# Mus musculus Caprin1, Caprin-1 (entries 1 to 264 of 529)

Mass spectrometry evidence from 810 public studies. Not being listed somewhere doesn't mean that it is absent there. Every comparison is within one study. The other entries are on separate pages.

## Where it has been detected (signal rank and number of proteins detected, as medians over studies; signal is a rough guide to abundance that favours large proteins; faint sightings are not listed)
* hippocampal CA pyramidal cell layer: #73 of 3800 (1 study)
* dentate gyrus granule cell layer: #93 of 3700 (1 study)
* neuroblastoma tumor: #200 of 8200 (2 studies, 180 to 220)
* J774A.1 cells (Mus musculus with Mycobacterium smegmatis): #48 of 430 (1 study)
* somites: #200 of 7500 (1 study)
* posterior presomitic mesoderm: #200 of 7400 (1 study)
* anterior presomitic mesoderm: #220 of 7500 (1 study)
* head: #210 of 5800 (1 study)
* retinal progenitor cells: #200 of 4700 (1 study)
* blood progenitor cells: #290 of 8300 (1 study)
* cortical neurons (Mus musculus with West Nile virus): #220 of 4800 (1 study)
* pluripotent stem cells: #280 of 7000 (1 study)
* neocortex: #240 of 5100 (1 study)
* Hoxb8 progenitor cells: #240 of 4800 (1 study)
* iKras PDAC cells: #260 of 5100 (1 study)
* embryonic cerebral cortex: #290 of 6200 (2 studies, 230 to 360)
* Renca cells: #110 of 920 (1 study)
* Pfa1 cells: #240 of 4100 (1 study)
* spinal cord stem cell cultures: #280 of 4900 (1 study)
* lung adenocarcinoma cells: #310 of 5500 (1 study)
* forebrain excitatory neurons: #290 of 4700 (1 study)
* skin fibroblasts: #320 of 5400 (1 study)
* cortical cultures: #220 of 2700 (2 studies, 100 to 350)
* CLU177 cells: #280 of 4100 (1 study)
* Ba/F3 cells: #310 of 4900 (3 studies, 260 to 440)
* MutuDC cells: #350 of 6400 (1 study)
* dorsal root ganglion: #400 of 7900 (3 studies, 380 to 420)
* MEF cells: #330 of 5100 (1 study)
* KP-1 cells: #280 of 3600 (1 study)
* cortical cultures (Mus musculus with Human alphaherpesvirus 1): #300 of 4100 (1 study)
* embryonic stem cells: #330 of 4900 (26 studies, middle half 220 to 400)
* renal proximal tubule cells: #220 of 2000 (1 study)
* J774A.1 cells: #280 of 3200 (2 studies, 56 to 500)
* spinal cord neural stem cells: #400 of 5400 (1 study)
* kidney medullary cells: #350 of 4200 (1 study)
* Pfa1 embryonic fibroblasts: #240 of 1900 (1 study)
* fibroblasts: #440 of 6400 (2 studies, 320 to 560)
* fetal liver HSPCs: #340 of 3800 (1 study)
* small cell lung cancer cells: #420 of 5700 (1 study)
* cytotoxic T cells: #460 of 6600 (5 studies, 340 to 770)
* neural stem cells: #340 of 3600 (4 studies, 140 to 680)
* pre-B cells: #310 of 3000 (2 studies, 290 to 330)
* preCFU-E bone marrow progenitors: #390 of 4400 (1 study)
* lung tumor-derived cells: #250 of 1800 (1 study)
* IMG microglial cells: #520 of 7700 (2 studies, 460 to 580)
* pancreatic cancer cells: #500 of 7100 (1 study)
* leukemia stem cells: #460 of 6100 (2 studies, 420 to 500)
* embryonic fibroblasts: #410 of 4800 (26 studies, middle half 330 to 550)
* neural progenitor cells: #290 of 2400 (3 studies, 290 to 300)
* blastocyst: #390 of 4200 (5 studies, 190 to 530)
* femur: #480 of 6200 (1 study)
* B16-F10 cells: #530 of 7400 (1 study)
* bone marrow inflammatory monocytes: #510 of 6700 (1 study)
* Hepa 1-6 cells: #490 of 6100 (2 studies, 430 to 540)
* cortical projection neurons: #240 of 1400 (1 study)
* CD8+ T cells: #510 of 6500 (15 studies, middle half 390 to 820)
* lymph node T cells: #540 of 7000 (1 study)
* tail tendon: #310 of 2300 (1 study)
* pancreatic epithelial cells: #480 of 5400 (1 study)
* Hoxb8-FL cells: #340 of 2600 (1 study)
* gastruloids: #470 of 5000 (1 study)
* LSK hematopoietic stem and progenitor cells: #270 of 1500 (1 study)
* mIMCD-3 cells: #490 of 5100 (2 studies, 460 to 510)
* B16 cells: #510 of 5600 (1 study)
* Neuro-2a cells: #500 of 5200 (4 studies, 340 to 750)
* reticulocytes: #320 of 2000 (1 study)
* activated B cells: #630 of 7800 (2 studies, 450 to 810)
* AML12 cells: #460 of 4100 (3 studies, 380 to 630)
* hepatoma cells: #670 of 8600 (1 study)
* CGR8 cells: #560 of 6000 (1 study)
* MPC3 cells: #370 of 2500 (1 study)
* BMA3.1A7 cells: #540 of 5500 (1 study)
* tenocytes: #580 of 6200 (1 study)
* ML-1 cells: #620 of 7000 (1 study)
* spermatogonia: #570 of 5900 (2 studies, 530 to 610)
* primary myoblasts: #530 of 5000 (2 studies, 370 to 680)
* CT26 cells: #350 of 2100 (1 study)
* macrophages: #560 of 5500 (2 studies, 440 to 680)
* T-cell blasts: #490 of 4100 (1 study)
* NIH-3T3 cells: #500 of 4300 (9 studies, middle half 350 to 600)
* Th2 cells: #650 of 7200 (2 studies, 380 to 920)
* osteoclasts: #450 of 3400 (1 study)
* colon epithelium (Mus musculus with Citrobacter rodentium): #620 of 6300 (1 study)
* MH22a cells: #620 of 6300 (1 study)
* AML cells: #590 of 5600 (1 study)
* LM3 cells: #600 of 5800 (1 study)
* muscle satellite cells: #410 of 2700 (1 study)
* RAW264.7 cells (Mus musculus with Streptococcus suis): #420 of 2800 (1 study)
* BV-2 cells: #620 of 6000 (5 studies, 140 to 1100)
* cortical neurons: #560 of 4900 (9 studies, middle half 410 to 700)
* immortalized bone marrow-derived macrophages: #540 of 4400 (5 studies, 480 to 820)
* lineage-negative bone marrow cells: #520 of 4000 (1 study)
* KPK cells: #500 of 3700 (1 study)
* pancreatic cancer organoids: #600 of 5100 (1 study)
* forearm bone: #670 of 6400 (1 study)
* mini-oocytes: #660 of 6000 (1 study)
* jejunum: #580 of 4500 (4 studies, 540 to 880)
* C2C12 cells: #670 of 6100 (2 studies, 600 to 740)
* embryo head: #740 of 7400 (1 study)
* granulosa cells: #490 of 3200 (1 study)
* pelvis: #680 of 6100 (1 study)
* primary neurons: #830 of 9200 (1 study)
* preMegE bone marrow progenitors: #570 of 4200 (1 study)
* RAW264.7 cells: #630 of 4900 (5 studies, 260 to 930)
* type II pneumocytes: #360 of 1600 (1 study)
* intestinal organoids: #620 of 4600 (3 studies, 400 to 1000)
* lens: #500 of 3100 (2 studies, 360 to 650)
* hematopoietic stem cells: #360 of 1500 (3 studies, 340 to 620)
* calvarial osteoblasts: #640 of 4800 (1 study)
* immortalized macrophages: #540 of 3400 (2 studies, 330 to 750)
* ovary: #770 of 6900 (2 studies, 760 to 770)
* E0771 cells: #720 of 6000 (1 study)
* activated T cells: #440 of 2300 (1 study)
* CD4+ T cells: #730 of 6100 (9 studies, middle half 560 to 830)
* cardiac outflow tract: #740 of 6200 (1 study)
* T cells: #680 of 5100 (4 studies, 520 to 890)
* NCU10K cells: #570 of 3600 (1 study)
* activated splenocytes: #680 of 5000 (1 study)
* peritoneal exudate cells: #660 of 4700 (1 study)
* colon crypt stem cells: #390 of 1600 (1 study)
* pericytes: #690 of 5000 (1 study)
* bone marrow pro/pre-B cells: #630 of 4200 (1 study)
* intestine: #760 of 6000 (4 studies, 470 to 850)
* lung tumor: #690 of 5000 (2 studies, 580 to 800)
* LLC cells: #740 of 5500 (1 study)
* RIL-175 cells: #450 of 1900 (1 study)
* aortic arch: #420 of 1700 (1 study)
* thymus: #920 of 7800 (3 studies, 780 to 970)
* back skin: #640 of 3600 (1 study)
* bone marrow-derived macrophages: #710 of 4300 (12 studies, middle half 600 to 860)
* hematopoietic progenitor cells: #890 of 6600 (1 study)
* bone marrow monocytes: #710 of 4100 (1 study)
* abscess interface (Mus musculus with Staphylococcus aureus): #520 of 2200 (1 study)
* Paneth cells: #770 of 4600 (1 study)
* liver sinusoidal endothelial cells: #920 of 6500 (1 study)
* ileum: #890 of 6100 (1 study)
* podocytes: #850 of 5500 (2 studies, 650 to 1100)
* large intestine: #990 of 7300 (1 study)
* astrocytes: #960 of 6800 (2 studies, 830 to 1100)
* Hoxb8-derived macrophages: #830 of 5100 (2 studies, 490 to 1200)
* Y1 cells: #680 of 3400 (1 study)
* peritoneal mast cells: #800 of 4700 (1 study)
* diaphragm: #920 of 6100 (1 study)
* mast cells: #950 of 6600 (1 study)
* bEnd.3 cells: #880 of 5300 (2 studies, 620 to 1100)
* mammary tumor cells: #630 of 2800 (2 studies, 250 to 1000)
* primary hepatocytes: #850 of 4900 (2 studies, 560 to 1100)
* TtT/GF cells: #540 of 2000 (1 study)
* frontal cortex: #890 of 5400 (2 studies, 880 to 910)
* Paneth cells (Mus musculus with Salmonella enterica): #830 of 4600 (1 study)
* intestinal epithelial cells: #1100 of 7300 (1 study)
* muscle stem cells: #950 of 5900 (2 studies, 480 to 1400)
* glomeruli: #1200 of 9700 (1 study)
* microglia: #930 of 5600 (10 studies, middle half 810 to 1100)
* pancreas: #1000 of 7000 (3 studies, 1000 to 1400)
* spleen: #1000 of 6300 (12 studies, middle half 660 to 1100)
* kidney abscess (Mus musculus with Staphylococcus aureus): #580 of 2100 (1 study)
* hepatocytes: #800 of 3900 (5 studies, 190 to 1500)
* bone marrow-derived macrophages (Mus musculus with Mycobacterium avium): #600 of 2100 (1 study)
* small intestine: #1000 of 6000 (2 studies, 960 to 1000)
* cultured hippocampal neurons: #860 of 4400 (1 study)
* forepaw: #770 of 3500 (1 study)
* inhibitory forebrain neurons: #810 of 3800 (1 study)
* colon absorptive progenitor cells: #540 of 1600 (1 study)
* Hoxb8-derived neutrophils: #830 of 3900 (1 study)
* intestinal crypt (Paneth cell-enriched): #420 of 1000 (1 study)
* induced regulatory T cells: #820 of 3800 (1 study)
* proximal colon: #1000 of 5900 (1 study)
* bone marrow stromal cells: #380 of 800 (1 study)
* distal colon: #1000 of 6000 (1 study)
* spermatocytes: #1100 of 7000 (1 study)
* pancreatic islets: #1000 of 5700 (6 studies, 750 to 1700)
* bone marrow: #910 of 4400 (4 studies, 730 to 1000)
* paw skin: #1200 of 6900 (2 studies, 1100 to 1200)
* stomach: #1200 of 7700 (3 studies, 1100 to 1300)
* cultured microglia: #1200 of 7000 (1 study)
* marginal zone B cells: #1000 of 4900 (1 study)
* splenic marginal zone B cells: #1000 of 4900 (1 study)
* lung fibroblasts: #1200 of 7100 (1 study)
* cardiac endothelial cells: #670 of 2100 (1 study)
* C2C12 myotubes: #900 of 3800 (3 studies, 710 to 1400)
* liver: #980 of 4500 (93 studies, middle half 770 to 1200)
* cerebellum: #1100 of 5500 (9 studies, middle half 970 to 1500)
* GT1-7 cells: #900 of 3700 (1 study)
* spinal cord macrophages: #1300 of 8400 (1 study)
* liver endothelial cells: #940 of 4100 (1 study)
* prefrontal cortex: #1100 of 5600 (4 studies, 790 to 1700)
* preosteoclasts: #1100 of 5600 (1 study)
* gonadal adipose tissue: #1200 of 6400 (1 study)
* MIN6 cells: #1100 of 5600 (2 studies, 1100 to 1200)
* sublingual gland: #940 of 3900 (1 study)
* submandibular gland: #940 of 3900 (1 study)
* skin: #790 of 2700 (3 studies, 650 to 1000)
* peritoneal macrophages: #1300 of 6800 (1 study)
* neural retina: #1200 of 6200 (2 studies)
* colonic mucus: #600 of 1500 (1 study)
* testis: #1100 of 5500 (8 studies, middle half 1000 to 1800)
* C2C12 myoblasts: #640 of 1700 (1 study)
* kidney: #1100 of 5100 (26 studies, middle half 890 to 1200)
* thalamus: #1500 of 8800 (1 study)
* kidney tubules: #1200 of 6100 (2 studies, 1100 to 1300)
* bone marrow-derived dendritic cells (Mus musculus with Murine coronavirus): #800 of 2600 (1 study)
* cecum: #1000 of 4200 (1 study)
* Th17 cells: #1100 of 4600 (2 studies, 670 to 1500)
* cerebral cortex: #1100 of 4800 (14 studies, middle half 880 to 1500)
* round spermatids: #1200 of 6100 (2 studies, 920 to 1600)
* retina: #1100 of 4500 (12 studies, middle half 780 to 1200)
* cortical GFP-negative cells: #1000 of 3900 (2 studies, 680 to 1300)
* cochlea: #570 of 1300 (1 study)
* lung: #1200 of 5700 (18 studies, middle half 990 to 1600)
* morula: #790 of 2400 (4 studies, 520 to 1000)
* 3T3-L1 adipocytes: #880 of 3000 (1 study)
* B cells: #1300 of 6000 (3 studies, 1100 to 1300)
* visceral adipose tissue: #1300 of 6300 (2 studies, 1000 to 1500)
* kidney glomerulus: #1500 of 8800 (1 study)
* hippocampal neurons: #1400 of 7300 (2 studies, 1200 to 1600)
* glomerular endothelial cells: #1000 of 4000 (1 study)
* small intestine epithelium: #1100 of 4200 (2 studies, 1000 to 1100)
* sciatic nerve: #1200 of 5500 (6 studies, 940 to 1800)
* reprogrammed hepatocytes: #1000 of 3800 (1 study)
* bone marrow-derived dendritic cells: #910 of 2900 (2 studies, 870 to 950)
* γδT17 cells: #1300 of 6100 (1 study)
* calvaria: #1200 of 4600 (1 study)
* brainstem: #1200 of 5000 (2 studies, 640 to 1800)
* naive CD8+ T cells: #1200 of 4700 (2 studies, 1100 to 1300)
* colon epithelial cells: #1200 of 4700 (5 studies, 340 to 1500)
* natural killer cells: #1200 of 4600 (2 studies, 570 to 1800)
* colon tuft cells: #510 of 830 (1 study)
* colon (Mus musculus with Citrobacter rodentium): #1200 of 4700 (1 study)
* colon: #1000 of 3300 (12 studies, middle half 820 to 1200)
* intestinal crypts: #1100 of 3800 (2 studies, 870 to 1400)
* spleen B cells: #1400 of 5900 (2 studies)
* mesangial cells: #1100 of 3500 (1 study)
* pancreatic beta cells: #950 of 2700 (2 studies, 550 to 1300)
* pulmonary artery smooth muscle cells: #860 of 2200 (1 study)
* cortical astrocytes: #1100 of 3900 (2 studies, 340 to 1900)
* splenic CD4+ T cells: #760 of 1700 (1 study)
* cortico-hippocampal neurons: #1100 of 3800 (1 study)
* gonadal white adipocytes: #1600 of 7600 (1 study)
* spleen T cells: #1100 of 3300 (1 study)
* forebrain: #1300 of 4700 (2 studies, 1100 to 1400)
* olfactory bulb: #1100 of 3600 (3 studies, 980 to 1300)
* intestinal villus: #600 of 1000 (1 study)
* liver-recruited macrophages: #1300 of 4600 (1 study)
* lymph node fibroblastic reticular cells: #990 of 2800 (1 study)
* N9 microglia: #1500 of 6300 (1 study)
* naive CD4+ T cells: #1100 of 3500 (4 studies, 1000 to 1500)
* EpH4 cells: #820 of 1800 (1 study)
* splenic red pulp macrophages: #1600 of 6400 (1 study)
* corpus callosum: #1400 of 5100 (2 studies, 1000 to 1700)
* colon enterocytes: #760 of 1500 (1 study)
* heart left ventricle: #1300 of 4200 (5 studies, 580 to 1800)
* subcutaneous white adipose tissue: #1500 of 6100 (3 studies, 1200 to 3000)
* brown adipose tissue: #1300 of 4300 (11 studies, middle half 970 to 1300)
* hippocampal slice culture: #840 of 1800 (1 study)
* 8-cell embryo: #1300 of 3900 (2 studies, 1000 to 1500)
* hypothalamus: #1600 of 6000 (7 studies, 1200 to 2400)
* colon secretory progenitor cells: #680 of 1100 (1 study)
* brain: #1400 of 5100 (43 studies, middle half 1200 to 1700)
* suprachiasmatic nucleus: #780 of 1500 (1 study)
* alveolar macrophages: #1300 of 4000 (1 study)
* brain endothelial cells: #1300 of 4300 (5 studies, 730 to 1600)
* heart: #1200 of 3500 (32 studies, middle half 1000 to 1500)
* adipose tissue: #1600 of 6500 (1 study)